## Protein content of human PANC-1 pancreatic carcinoma cells (rows 1–419 of 2095)

PANC-1 is a widely used human pancreatic carcinoma cell line known for a partly mesenchymal, poorly differentiated phenotype. Cells were grown in RPMI medium with fetal bovine serum, lysed in urea buffer, digested with trypsin and analysed by label-free mass spectrometry as part of a pancreatic cancer cell line panel.

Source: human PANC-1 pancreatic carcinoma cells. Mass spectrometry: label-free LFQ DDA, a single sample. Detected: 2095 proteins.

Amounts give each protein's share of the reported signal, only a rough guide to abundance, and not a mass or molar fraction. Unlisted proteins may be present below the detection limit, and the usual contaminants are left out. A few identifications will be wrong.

VIM, Vimentin [P08670] | 5.5%
ACTB, Actin, cytoplasmic 1 [P60709] | 3.9%
KRT8, Keratin, type II cytoskeletal 8 [P05787] | 2.7%
ACTN4, Alpha-actinin-4 [O43707] | 2.5%
EEF1A1/EEF1A1P5, Elongation factor 1-alpha 1 [P68104] | 2.1%
AHNAK, Neuroblast differentiation-associated protein AHNAK [Q09666] | 1.9%
ANXA2/ANXA2P2, Annexin A2 [P07355] | 1.7%
ENO1, Alpha-enolase [P06733] | 1.7%
GAPDH, Glyceraldehyde-3-phosphate dehydrogenase [P04406] | 1.5%
PKM, Pyruvate kinase PKM [P14618] | 1.3%
HSPA8, Heat shock cognate 71 kDa protein [P11142] | 1.3%
TUBA1B, Tubulin alpha-1B chain [P68363] | 1.2%
PPIA, Peptidyl-prolyl cis-trans isomerase A [P62937] | 1.2%
MYH9, Myosin-9 [P35579] | 1.2%
KRT18, Keratin, type I cytoskeletal 18 [P05783] | 1.1%
ALDOA, Fructose-bisphosphate aldolase A [P04075] | 0.98%
HSP90AA1, Heat shock protein HSP 90-alpha [P07900] | 0.98%
HSP90AB1, Heat shock protein HSP 90-beta [P08238] | 0.92%
TUBB4B, Tubulin beta-4B chain [P68371] | 0.91%
KRT19, Keratin, type I cytoskeletal 19 [P08727] | 0.86%
PRDX1, Peroxiredoxin-1 [Q06830] | 0.72%
LMNA, Prelamin-A/C [P02545] | 0.71%
CFL1, Cofilin-1 [P23528] | 0.69%
LDHA, L-lactate dehydrogenase A chain [P00338] | 0.67%
EEF2, Elongation factor 2 [P13639] | 0.64%
H2BC9/H2BC18/H2BC13/…, Histone H2B type 1-H [Q93079] | 0.63%
G6PD, Glucose-6-phosphate 1-dehydrogenase [P11413] | 0.56%
HSPD1, 60 kDa heat shock protein, mitochondrial [P10809] | 0.56%
FLNA, Filamin-A [P21333] | 0.54%
PLEC, Plectin [Q15149] | 0.54%
LGALS1, Galectin-1 [P09382] | 0.53%
FLNB, Filamin-B [O75369] | 0.52%
HNRNPA2B1, Heterogeneous nuclear ribonucleoproteins A2/B1 [P22626] | 0.5%
H2AC14/H2AC12/H2AJ/…, Histone H2A type 1-J [Q99878] | 0.49%
NME2, Nucleoside diphosphate kinase B [P22392] | 0.47%
PGK1, Phosphoglycerate kinase 1 [P00558] | 0.47%
FASN, Fatty acid synthase [P49327] | 0.43%
PFN1, Profilin-1 [P07737] | 0.43%
HSPA5, Endoplasmic reticulum chaperone BiP [P11021] | 0.4%
NPM1, Nucleophosmin [P06748] | 0.4%
HNRNPA1/HNRNPA1L2, Heterogeneous nuclear ribonucleoprotein A1 [P09651] | 0.38%
TPI1, Triosephosphate isomerase [P60174] | 0.38%
CALM1, Calmodulin [E7EMB3] | 0.38%
TMSB4X, Thymosin beta-4 [P62328] | 0.37%
CSE1L, Exportin-2 [P55060] | 0.35%
NCL, Nucleolin [P19338] | 0.35%
PDIA3, Protein disulfide-isomerase A3 [P30101] | 0.34%
VCP, Transitional endoplasmic reticulum ATPase [P55072] | 0.33%
HSPA9, Stress-70 protein, mitochondrial [P38646] | 0.32%
YWHAZ, 14-3-3 protein zeta/delta [P63104] | 0.32%
HSP90B1, Endoplasmin [P14625] | 0.32%
HNRNPK, Heterogeneous nuclear ribonucleoprotein K [P61978] | 0.31%
P4HB, Protein disulfide-isomerase [P07237] | 0.3%
YWHAE, 14-3-3 protein epsilon [P62258] | 0.3%
PGAM1, Phosphoglycerate mutase 1 [P18669] | 0.3%
VCL, Vinculin [P18206] | 0.29%
LDHB, L-lactate dehydrogenase B chain [P07195] | 0.29%
CLTC, Clathrin heavy chain 1 [Q00610] | 0.28%
MDH2, Malate dehydrogenase, mitochondrial [P40926] | 0.27%
CALR, Calreticulin [P27797] | 0.26%
EEF1G, Elongation factor 1-gamma [P26641] | 0.26%
EIF4A1, Eukaryotic initiation factor 4A-I [P60842] | 0.26%
H4C1, Histone H4 [P62805] | 0.25%
HSPA1A, Heat shock 70 kDa protein 1A/1B [P08107] | 0.25%
CTSD, Cathepsin D [P07339] | 0.25%
YWHAQ, 14-3-3 protein theta [P27348] | 0.25%
CLIC1, Chloride intracellular channel protein 1 [O00299] | 0.24%
HSPE1, 10 kDa heat shock protein, mitochondrial [P61604] | 0.24%
TPM3, Tropomyosin alpha-3 chain [P06753] | 0.24%
MSN, Moesin [P26038] | 0.24%
RPL4, Large ribosomal subunit protein uL4 [P36578] | 0.23%
PLOD2, Procollagen-lysine,2-oxoglutarate 5-dioxygenase 2 [O00469] | 0.23%
ATP5F1B, ATP synthase F(1) complex subunit beta, mitochondrial [P06576] | 0.22%
PSAP, Prosaposin [P07602] | 0.22%
HNRNPU, Heterogeneous nuclear ribonucleoprotein U [Q00839] | 0.21%
STIP1, Stress-induced-phosphoprotein 1 [P31948] | 0.21%
RPLP2, Large ribosomal subunit protein P2 [P05387] | 0.21%
PDIA4, Protein disulfide-isomerase A4 [P13667] | 0.2%
EIF5A/EIF5AL1/EIF5A2, Eukaryotic translation initiation factor 5A-1 [P63241] | 0.2%
TKT, Transketolase [P29401] | 0.2%
S100A6, Protein S100-A6 [P06703] | 0.19%
MYL6, Myosin light polypeptide 6 [P60660] | 0.19%
CD44, CD44 antigen [P16070] | 0.19%
EEF1D, Elongation factor 1-delta [P29692] | 0.19%
TUBB, Tubulin beta chain [P07437] | 0.19%
FSCN1, Fascin [Q16658] | 0.19%
RPL6, Large ribosomal subunit protein eL6 [Q02878] | 0.18%
RAN, GTP-binding nuclear protein Ran [P62826] | 0.18%
RACK1, Small ribosomal subunit protein RACK1 [P63244] | 0.18%
SLC25A5, ADP/ATP translocase 2 [P05141] | 0.18%
HNRNPA3, Heterogeneous nuclear ribonucleoprotein A3 [P51991] | 0.17%
PYGB, Glycogen phosphorylase, brain form [P11216] | 0.17%
PARK7, Parkinson disease protein 7 [Q99497] | 0.17%
RPS8, Small ribosomal subunit protein eS8 [P62241] | 0.17%
TLN1, Talin-1 [Q9Y490] | 0.17%
CCT2, T-complex protein 1 subunit beta [P78371] | 0.17%
HSPB1, Heat shock protein beta-1 [P04792] | 0.17%
CAP1, Adenylyl cyclase-associated protein 1 [Q01518] | 0.17%
IQGAP1, Ras GTPase-activating-like protein IQGAP1 [P46940] | 0.16%
ATP5F1A, ATP synthase F(1) complex subunit alpha, mitochondrial [P25705] | 0.16%
HNRNPC, Heterogeneous nuclear ribonucleoproteins C1/C2 [P07910] | 0.16%
CCT8, T-complex protein 1 subunit theta [P50990] | 0.16%
PPIB, Peptidyl-prolyl cis-trans isomerase B [P23284] | 0.16%
DYNC1H1, Cytoplasmic dynein 1 heavy chain 1 [Q14204] | 0.16%
MYOF, Myoferlin [Q9NZM1] | 0.16%
NAP1L1, Nucleosome assembly protein 1-like 1 [P55209] | 0.16%
YWHAB, 14-3-3 protein beta/alpha [P31946] | 0.15%
CCT5, T-complex protein 1 subunit epsilon [P48643] | 0.15%
RPS3A, Small ribosomal subunit protein eS1 [P61247] | 0.15%
UBA1, Ubiquitin-like modifier-activating enzyme 1 [P22314] | 0.15%
TIMM50, Mitochondrial import inner membrane translocase subunit TIM50 [Q3ZCQ8] | 0.15%
GANAB, Neutral alpha-glucosidase AB [Q14697] | 0.15%
CCT3, T-complex protein 1 subunit gamma [P49368] | 0.15%
GPI, Glucose-6-phosphate isomerase [P06744] | 0.15%
RPL7A, Large ribosomal subunit protein eL8 [P62424] | 0.15%
EZR, Ezrin [P15311] | 0.15%
PABPC1, Polyadenylate-binding protein 1 [P11940] | 0.15%
TCP1, T-complex protein 1 subunit alpha [P17987] | 0.15%
GSTP1, Glutathione S-transferase P [P09211] | 0.14%
RPS3, Small ribosomal subunit protein uS3 [P23396] | 0.14%
HNRNPL, Heterogeneous nuclear ribonucleoprotein L [P14866] | 0.14%
YBX1, Y-box-binding protein 1 [P67809] | 0.14%
RPL3, Large ribosomal subunit protein uL3 [P39023] | 0.14%
CRABP2, Cellular retinoic acid-binding protein 2 [P29373] | 0.14%
HMGB1, High mobility group protein B1 [P09429] | 0.14%
PPA1, Inorganic pyrophosphatase [Q15181] | 0.14%
RPL7, Large ribosomal subunit protein uL30 [P18124] | 0.13%
RPS4X, Small ribosomal subunit protein eS4, X isoform [P62701] | 0.13%
HSPA4, Heat shock 70 kDa protein 4 [P34932] | 0.13%
RPL18, Large ribosomal subunit protein eL18 [Q07020] | 0.13%
HNRNPM, Heterogeneous nuclear ribonucleoprotein M [P52272] | 0.13%
RPL10A, Large ribosomal subunit protein uL1 [P62906] | 0.13%
RPL12, Large ribosomal subunit protein uL11 [P30050] | 0.13%
PCBP1, Poly(rC)-binding protein 1 [Q15365] | 0.13%
HNRNPF, Heterogeneous nuclear ribonucleoprotein F [P52597] | 0.12%
ATIC, Bifunctional purine biosynthesis protein ATIC [P31939] | 0.12%
DSTN, Destrin [P60981] | 0.12%
EPRS1, Bifunctional glutamate/proline--tRNA ligase [P07814] | 0.12%
KPNB1, Importin subunit beta-1 [Q14974] | 0.12%
CTTN, Src substrate cortactin [Q14247] | 0.12%
RPSA, Small ribosomal subunit protein uS2 [P08865] | 0.12%
RPS12, Small ribosomal subunit protein eS12 [P25398] | 0.12%
RPLP0/RPLP0P6, Large ribosomal subunit protein uL10 [P05388] | 0.12%
ANXA1, Annexin A1 [P04083] | 0.12%
S100A10, Protein S100-A10 [P60903] | 0.12%
SOD1, Superoxide dismutase [Cu-Zn] [P00441] | 0.12%
MYL12A/MYL12B, Myosin regulatory light chain 12A [P19105] | 0.12%
CCT6A, T-complex protein 1 subunit zeta [P40227] | 0.12%
PLS3, Plastin-3 [P13797] | 0.12%
TAGLN2, Transgelin-2 [P37802] | 0.12%
SPTBN1, Spectrin beta chain, non-erythrocytic 1 [Q01082] | 0.11%
XRCC5, X-ray repair cross-complementing protein 5 [P13010] | 0.11%
XRCC6, X-ray repair cross-complementing protein 6 [P12956] | 0.11%
LRPPRC, Leucine-rich PPR motif-containing protein, mitochondrial [P42704] | 0.11%
CCT7, T-complex protein 1 subunit eta [Q99832] | 0.11%
RNH1, Ribonuclease inhibitor [P13489] | 0.11%
TUBB8, Tubulin beta-8 chain [Q3ZCM7] | 0.11%
ACTN1, Alpha-actinin-1 [P12814] | 0.11%
PA2G4, Proliferation-associated protein 2G4 [Q9UQ80] | 0.11%
SFPQ, Splicing factor, proline- and glutamine-rich [P23246] | 0.11%
PTBP1, Polypyrimidine tract-binding protein 1 [P26599] | 0.11%
RPL27, Large ribosomal subunit protein eL27 [P61353] | 0.11%
ANXA5, Annexin A5 [P08758] | 0.11%
RPL13, Large ribosomal subunit protein eL13 [P26373] | 0.11%
PFKP, ATP-dependent 6-phosphofructokinase, platelet type [Q01813] | 0.11%
PDLIM1, PDZ and LIM domain protein 1 [O00151] | 0.11%
HNRNPD, Heterogeneous nuclear ribonucleoprotein D0 [Q14103] | 0.11%
ECH1, Delta(3,5)-Delta(2,4)-dienoyl-CoA isomerase, mitochondrial [Q13011] | 0.11%
TUFM, Elongation factor Tu, mitochondrial [P49411] | 0.1%
GDI2, Rab GDP dissociation inhibitor beta [P50395] | 0.1%
CCT4, T-complex protein 1 subunit delta [P50991] | 0.1%
SEPTIN9, Septin-9 [Q9UHD8] | 0.099%
AHCY, Adenosylhomocysteinase [P23526] | 0.099%
PTGES3, Prostaglandin E synthase 3 [Q15185] | 0.098%
CD59, CD59 glycoprotein [P13987] | 0.098%
DHX9, ATP-dependent RNA helicase A [Q08211] | 0.098%
PLIN3, Perilipin-3 [O60664] | 0.098%
SPTAN1, Spectrin alpha chain, non-erythrocytic 1 [Q13813] | 0.098%
PRDX6, Peroxiredoxin-6 [P30041] | 0.097%
RPL5, Large ribosomal subunit protein uL18 [P46777] | 0.096%
RPL15, Large ribosomal subunit protein eL15 [P61313] | 0.095%
UGDH, UDP-glucose 6-dehydrogenase [O60701] | 0.095%
NONO, Non-POU domain-containing octamer-binding protein [Q15233] | 0.095%
BASP1, Brain acid soluble protein 1 [P80723] | 0.094%
PTMA, Prothymosin alpha [P06454] | 0.094%
MIF, Macrophage migration inhibitory factor [P14174] | 0.092%
RPS27A/UBA52/UBB/…, Ubiquitin-ribosomal protein eS31 fusion protein [P62979] | 0.092%
TXN, Thioredoxin [P10599] | 0.092%
S100A4, Protein S100-A4 [P26447] | 0.092%
PSMD2, 26S proteasome non-ATPase regulatory subunit 2 [Q13200] | 0.091%
EIF4G1, Eukaryotic translation initiation factor 4 gamma 1 [Q04637] | 0.088%
TMSB10, Thymosin beta-10 [P63313] | 0.087%
EEF1B2, Elongation factor 1-beta [P24534] | 0.086%
WDR1, WD repeat-containing protein 1 [O75083] | 0.086%
MDH1, Malate dehydrogenase, cytoplasmic [P40925] | 0.085%
SYNCRIP, Heterogeneous nuclear ribonucleoprotein Q [O60506] | 0.085%
ARHGDIA, Rho GDP-dissociation inhibitor 1 [P52565] | 0.085%
DDX5, Probable ATP-dependent RNA helicase DDX5 [P17844] | 0.085%
HNRNPH1, Heterogeneous nuclear ribonucleoprotein H [P31943] | 0.085%
AHNAK2, Protein AHNAK2 [Q8IVF2] | 0.083%
CRIP1, Cysteine-rich protein 1 [P50238] | 0.082%
VDAC2, Non-selective voltage-gated ion channel VDAC2 [P45880] | 0.082%
PRKDC, DNA-dependent protein kinase catalytic subunit [P78527] | 0.082%
PDIA6, Protein disulfide-isomerase A6 [Q15084] | 0.08%
VDAC1, Non-selective voltage-gated ion channel VDAC1 [P21796] | 0.08%
RPL23A, Large ribosomal subunit protein uL23 [P62750] | 0.08%
GLUD1/GLUD2, Glutamate dehydrogenase 1, mitochondrial [P00367] | 0.08%
RPS11, Small ribosomal subunit protein uS17 [P62280] | 0.08%
RPS9, Small ribosomal subunit protein uS4 [P46781] | 0.079%
PRDX3, Thioredoxin-dependent peroxide reductase, mitochondrial [P30048] | 0.078%
TBCA, Tubulin-specific chaperone A [O75347] | 0.078%
S100A11, Protein S100-A11 [P31949] | 0.078%
EIF3A, Eukaryotic translation initiation factor 3 subunit A [Q14152] | 0.078%
TALDO1, Transaldolase [P37837] | 0.077%
DDX39B, Spliceosome RNA helicase DDX39B [Q13838] | 0.077%
TUBB2B, Tubulin beta-2B chain [Q9BVA1] | 0.077%
HLA-A, HLA class I histocompatibility antigen, A alpha chain [P04439] | 0.076%
EIF3B, Eukaryotic translation initiation factor 3 subunit B [P55884] | 0.076%
RANBP1, Ran-specific GTPase-activating protein [P43487] | 0.076%
MTHFD1, C-1-tetrahydrofolate synthase, cytoplasmic [P11586] | 0.076%
ILF3, Interleukin enhancer-binding factor 3 [Q12906] | 0.075%
HSPH1, Heat shock protein 105 kDa [Q92598] | 0.075%
STAT3, Signal transducer and activator of transcription 3 [P40763] | 0.075%
TARS1, Threonine--tRNA ligase 1, cytoplasmic [P26639] | 0.075%
MATR3, Matrin-3 [P43243] | 0.075%
PRDX5, Peroxiredoxin-5, mitochondrial [P30044] | 0.074%
CAPZB, F-actin-capping protein subunit beta [P47756] | 0.074%
RPL10, Large ribosomal subunit protein uL16 [P27635] | 0.073%
SND1, Staphylococcal nuclease domain-containing protein 1 [Q7KZF4] | 0.073%
STMN1, Stathmin [P16949] | 0.073%
RPS2, Small ribosomal subunit protein uS5 [P15880] | 0.073%
HINT1, Adenosine 5'-monophosphoramidase HINT1 [P49773] | 0.072%
GARS1, Glycine--tRNA ligase [P41250] | 0.071%
TRIM28, Transcription intermediary factor 1-beta [Q13263] | 0.071%
HADHA, Trifunctional enzyme subunit alpha, mitochondrial [P40939] | 0.07%
RPL32, Large ribosomal subunit protein eL32 [P62910] | 0.07%
CTPS1, CTP synthase 1 [P17812] | 0.069%
SUPT5H, Transcription elongation factor SPT5 [O00267] | 0.069%
RPS13, Small ribosomal subunit protein uS15 [P62277] | 0.069%
LMNB1, Lamin-B1 [P20700] | 0.069%
GSN, Gelsolin [P06396] | 0.069%
RPL17, Large ribosomal subunit protein uL22 [P18621] | 0.068%
G3BP1, Ras GTPase-activating protein-binding protein 1 [Q13283] | 0.068%
RPS16, Small ribosomal subunit protein uS9 [P62249] | 0.068%
ITGB1, Integrin beta-1 [P05556] | 0.068%
FBL, rRNA 2'-O-methyltransferase fibrillarin [P22087] | 0.067%
RPS18, Small ribosomal subunit protein uS13 [P62269] | 0.067%
EHD1, EH domain-containing protein 1 [Q9H4M9] | 0.067%
DPYSL2, Dihydropyrimidinase-related protein 2 [Q16555] | 0.067%
IMPDH2, Inosine-5'-monophosphate dehydrogenase 2 [P12268] | 0.067%
NUDC, Nuclear migration protein nudC [Q9Y266] | 0.066%
PRPS1, Ribose-phosphate pyrophosphokinase 1 [P60891] | 0.066%
RUVBL1, RuvB-like 1 [Q9Y265] | 0.066%
MVP, Major vault protein [Q14764] | 0.065%
PCNA, Proliferating cell nuclear antigen [P12004] | 0.065%
SQSTM1, Sequestosome-1 [Q13501] | 0.065%
RPL27A, Large ribosomal subunit protein uL15 [P46776] | 0.065%
RPS14, Small ribosomal subunit protein uS11 [P62263] | 0.064%
IPO7, Importin-7 [O95373] | 0.064%
SERBP1, SERPINE1 mRNA-binding protein 1 [Q8NC51] | 0.064%
PSMA1, Proteasome subunit alpha type-1 [P25786] | 0.063%
RPL8, Large ribosomal subunit protein uL2 [P62917] | 0.063%
TUBB3, Tubulin beta-3 chain [Q13509] | 0.063%
H2BC17/H2BC26/H2BC21/…, Histone H2B type 1-O [P23527] | 0.063%
RUVBL2, RuvB-like 2 [Q9Y230] | 0.062%
RPL22, Large ribosomal subunit protein eL22 [P35268] | 0.062%
RPS15A, Small ribosomal subunit protein uS8 [P62244] | 0.061%
CACYBP, Calcyclin-binding protein [Q9HB71] | 0.061%
HYOU1, Hypoxia up-regulated protein 1 [Q9Y4L1] | 0.061%
PAICS, Bifunctional phosphoribosylaminoimidazole carboxylase/phosphoribosylaminoimidazole succinocarboxamide synthetase [P22234] | 0.06%
CAVIN1, Caveolae-associated protein 1 [Q6NZI2] | 0.06%
ANXA4, Annexin A4 [P09525] | 0.06%
RBMX, RNA-binding motif protein, X chromosome [P38159] | 0.059%
RPS25, Small ribosomal subunit protein eS25 [P62851] | 0.059%
PCBP2, Poly(rC)-binding protein 2 [Q15366] | 0.059%
FHL2, Four and a half LIM domains protein 2 [Q14192] | 0.059%
SET, Protein SET [Q01105] | 0.058%
PGD, 6-phosphogluconate dehydrogenase, decarboxylating [P52209] | 0.058%
PEBP1, Phosphatidylethanolamine-binding protein 1 [P30086] | 0.058%
SEPTIN2, Septin-2 [Q15019] | 0.058%
EIF2S3/EIF2S3B, Eukaryotic translation initiation factor 2 subunit 3 [P41091] | 0.058%
PSMA5, Proteasome subunit alpha type-5 [P28066] | 0.056%
OLA1, Obg-like ATPase 1 [Q9NTK5] | 0.056%
PSMC4, 26S proteasome regulatory subunit 6B [P43686] | 0.056%
COTL1, Coactosin-like protein [Q14019] | 0.056%
DARS1, Aspartate--tRNA ligase, cytoplasmic [P14868] | 0.055%
RPS27, Small ribosomal subunit protein eS27 [P42677] | 0.055%
CNDP2, Cytosolic non-specific dipeptidase [Q96KP4] | 0.055%
PRKCSH, Glucosidase 2 subunit beta [P14314] | 0.054%
GSTO1, Glutathione S-transferase omega-1 [P78417] | 0.054%
EIF6, Eukaryotic translation initiation factor 6 [P56537] | 0.054%
NES, Nestin [P48681] | 0.054%
RPS19, Small ribosomal subunit protein eS19 [P39019] | 0.054%
GDI1, Rab GDP dissociation inhibitor alpha [P31150] | 0.054%
CALU, Calumenin [O43852] | 0.053%
H1-2, Histone H1.2 [P16403] | 0.053%
AARS1, Alanine--tRNA ligase, cytoplasmic [P49588] | 0.053%
TXNDC5, Thioredoxin domain-containing protein 5 [Q8NBS9] | 0.053%
EIF3C/EIF3CL, Eukaryotic translation initiation factor 3 subunit C [Q99613] | 0.052%
RPS20, Small ribosomal subunit protein uS10 [P60866] | 0.052%
PPP1CA, Serine/threonine-protein phosphatase PP1-alpha catalytic subunit [P62136] | 0.052%
RPL21, Large ribosomal subunit protein eL21 [P46778] | 0.052%
FKBP1A, Peptidyl-prolyl cis-trans isomerase FKBP1A [P62942] | 0.052%
FKBP4, Peptidyl-prolyl cis-trans isomerase FKBP4 [Q02790] | 0.052%
JPT1, Jupiter microtubule associated homolog 1 [Q9UK76] | 0.051%
ACLY, ATP-citrate synthase [P53396] | 0.051%
TUBA1C, Tubulin alpha-1C chain [Q9BQE3] | 0.051%
NPEPPS, Puromycin-sensitive aminopeptidase [P55786] | 0.051%
ACTR3, Actin-related protein 3 [P61158] | 0.051%
NASP, Nuclear autoantigenic sperm protein [P49321] | 0.05%
RARS1, Arginine--tRNA ligase, cytoplasmic [P54136] | 0.05%
EIF4G2, Eukaryotic translation initiation factor 4 gamma 2 [P78344] | 0.05%
CANX, Calnexin [P27824] | 0.05%
RPL26L1, Ribosomal protein uL24-like [Q9UNX3] | 0.05%
GCN1, Stalled ribosome sensor GCN1 [Q92616] | 0.049%
ANP32A, Acidic leucine-rich nuclear phosphoprotein 32 family member A [P39687] | 0.049%
ARF1/ARF3, ADP-ribosylation factor 1 [P84077] | 0.049%
ACAT1, Acetyl-CoA acetyltransferase, mitochondrial [P24752] | 0.049%
CHORDC1, Cysteine and histidine-rich domain-containing protein 1 [Q9UHD1] | 0.048%
VARS1, Valine--tRNA ligase [P26640] | 0.048%
PDCD6IP, Programmed cell death 6-interacting protein [Q8WUM4] | 0.048%
TGM2, Protein-glutamine gamma-glutamyltransferase 2 [P21980] | 0.048%
KHSRP, Far upstream element-binding protein 2 [Q92945] | 0.048%
HMGB2, High mobility group protein B2 [P26583] | 0.048%
CAPZA1, F-actin-capping protein subunit alpha-1 [P52907] | 0.048%
DDX17, Probable ATP-dependent RNA helicase DDX17 [Q92841] | 0.048%
COPB1, Coatomer subunit beta [P53618] | 0.047%
PSME1, Proteasome activator complex subunit 1 [Q06323] | 0.047%
GART, Trifunctional purine biosynthetic protein adenosine-3 [P22102] | 0.047%
AHSA1, Activator of 90 kDa heat shock protein ATPase homolog 1 [O95433] | 0.047%
CDV3, Protein CDV3 homolog [Q9UKY7] | 0.047%
SRSF1, Serine/arginine-rich splicing factor 1 [Q07955] | 0.047%
FUBP1, Far upstream element-binding protein 1 [Q96AE4] | 0.047%
SEPTIN7, Septin-7 [Q16181] | 0.047%
PSMA6, Proteasome subunit alpha type-6 [P60900] | 0.047%
ARCN1, Coatomer subunit delta [P48444] | 0.047%
RPL9, Large ribosomal subunit protein uL6 [P32969] | 0.046%
RPL31, Large ribosomal subunit protein eL31 [P62899] | 0.046%
ANPEP, Aminopeptidase N [P15144] | 0.046%
PAK2, Serine/threonine-protein kinase PAK 2 [Q13177] | 0.046%
DDX3X/DDX3Y, ATP-dependent RNA helicase DDX3X [O00571] | 0.046%
PSAT1, Phosphoserine aminotransferase [Q9Y617] | 0.046%
GLO1, Lactoylglutathione lyase [Q04760] | 0.046%
PHB1, Prohibitin 1 [P35232] | 0.046%
PSMA7, Proteasome subunit alpha type-7 [O14818] | 0.046%
PXN, Paxillin [P49023] | 0.046%
BAG3, BAG family molecular chaperone regulator 3 [O95817] | 0.045%
OAT, Ornithine aminotransferase, mitochondrial [P04181] | 0.045%
AKAP12, A-kinase anchor protein 12 [Q02952] | 0.045%
UBE2N, Ubiquitin-conjugating enzyme E2 N [P61088] | 0.045%
EIF3I, Eukaryotic translation initiation factor 3 subunit I [Q13347] | 0.045%
SQOR, Sulfide:quinone oxidoreductase, mitochondrial [Q9Y6N5] | 0.044%
COPA, Coatomer subunit alpha [P53621] | 0.043%
PSMB1, Proteasome subunit beta type-1 [P20618] | 0.043%
HPRT1, Hypoxanthine-guanine phosphoribosyltransferase [P00492] | 0.043%
NACA, Nascent polypeptide-associated complex subunit alpha, muscle-specific form [E9PAV3] | 0.043%
AKT2, RAC-beta serine/threonine-protein kinase [P31751] | 0.043%
SSB, Lupus La protein [P05455] | 0.043%
RPL11, Large ribosomal subunit protein uL5 [P62913] | 0.043%
YWHAG, 14-3-3 protein gamma [P61981] | 0.043%
TFRC, Transferrin receptor protein 1 [P02786] | 0.043%
TPM4, Tropomyosin alpha-4 chain [P67936] | 0.043%
IPO5, Importin-5 [O00410] | 0.043%
B2M, Beta-2-microglobulin [P61769] | 0.043%
ACTR2, Actin-related protein 2 [P61160] | 0.043%
HADHB, Trifunctional enzyme subunit beta, mitochondrial [P55084] | 0.042%
RPL36, Large ribosomal subunit protein eL36 [Q9Y3U8] | 0.042%
CS, Citrate synthase, mitochondrial [O75390] | 0.042%
ST13/ST13P4/ST13P5, Hsc70-interacting protein [P50502] | 0.042%
CAPN1, Calpain-1 catalytic subunit [P07384] | 0.042%
CARS1, Cysteine--tRNA ligase, cytoplasmic [P49589] | 0.041%
EIF3K, Eukaryotic translation initiation factor 3 subunit K [Q9UBQ5] | 0.041%
CAST, Calpastatin [P20810] | 0.041%
CAPZA2, F-actin-capping protein subunit alpha-2 [P47755] | 0.041%
SNRPD2, Small nuclear ribonucleoprotein Sm D2 [P62316] | 0.041%
SLC3A2, Amino acid transporter heavy chain SLC3A2 [P08195] | 0.041%
CAND1, Cullin-associated NEDD8-dissociated protein 1 [Q86VP6] | 0.041%
RPL30, Large ribosomal subunit protein eL30 [P62888] | 0.041%
GMPS, GMP synthase [glutamine-hydrolyzing] [P49915] | 0.041%
RPL24, Large ribosomal subunit protein eL24 [P83731] | 0.04%
HNRNPA0, Heterogeneous nuclear ribonucleoprotein A0 [Q13151] | 0.04%
RHOA, Transforming protein RhoA [P61586] | 0.04%
H3C15/H3-4/H3-3A/…, Histone H3.2 [Q71DI3] | 0.04%
RPL14, Large ribosomal subunit protein eL14 [P50914] | 0.04%
CAPNS1, Calpain small subunit 1 [P04632] | 0.04%
MAPRE1, Microtubule-associated protein RP/EB family member 1 [Q15691] | 0.04%
OTUB1, Ubiquitin thioesterase OTUB1 [Q96FW1] | 0.04%
MAP4, Microtubule-associated protein 4 [P27816] | 0.04%
RPL18A, Large ribosomal subunit protein eL20 [Q02543] | 0.04%
CSRP1, Cysteine and glycine-rich protein 1 [P21291] | 0.039%
IMMT, MICOS complex subunit MIC60 [Q16891] | 0.039%
TNS3, Tensin-3 [Q68CZ2] | 0.039%
EPB41L2, Band 4.1-like protein 2 [O43491] | 0.039%
FUS, RNA-binding protein FUS [P35637] | 0.039%
COPB2, Coatomer subunit beta' [P35606] | 0.039%
KHDRBS1, KH domain-containing, RNA-binding, signal transduction-associated protein 1 [Q07666] | 0.039%
XPO1, Exportin-1 [O14980] | 0.039%
IDH2, Isocitrate dehydrogenase [NADP], mitochondrial [P48735] | 0.038%
ATP1A1, Sodium/potassium-transporting ATPase subunit alpha-1 [P05023] | 0.038%
UBE2V1, Ubiquitin-conjugating enzyme E2 variant 1 [Q13404] | 0.038%
SRSF3, Serine/arginine-rich splicing factor 3 [P84103] | 0.038%
CKB, Creatine kinase B-type [P12277] | 0.038%
RCN1, Reticulocalbin-1 [Q15293] | 0.038%
PRPF19, Pre-mRNA-processing factor 19 [Q9UMS4] | 0.038%
PSMD11, 26S proteasome non-ATPase regulatory subunit 11 [O00231] | 0.038%
RPS7, Small ribosomal subunit protein eS7 [P62081] | 0.038%
EIF4B, Eukaryotic translation initiation factor 4B [P23588] | 0.038%
PSMA3, Proteasome subunit alpha type-3 [P25788] | 0.037%
RBM3, RNA-binding protein 3 [P98179] | 0.037%
RPS21, Small ribosomal subunit protein eS21 [P63220] | 0.037%
HDLBP, Vigilin [Q00341] | 0.037%
GLRX3, Glutaredoxin-3 [O76003] | 0.037%
RPL28, Large ribosomal subunit protein eL28 [P46779] | 0.037%
COPG1, Coatomer subunit gamma-1 [Q9Y678] | 0.037%
RPL35, Large ribosomal subunit protein uL29 [P42766] | 0.037%
CTNND1, Catenin delta-1 [O60716] | 0.037%
U2AF2, Splicing factor U2AF 65 kDa subunit [P26368] | 0.037%
DLD, Dihydrolipoyl dehydrogenase, mitochondrial [P09622] | 0.037%
L1CAM, Neural cell adhesion molecule L1 [P32004] | 0.036%

Vimentin is the most abundant protein, ahead of actin, yet the epithelial keratins KRT8, KRT18 and KRT19 are also prominent, reflecting the mixed epithelial and mesenchymal character of this line. Galectin-1 and glucose-6-phosphate dehydrogenase are also among the abundant proteins.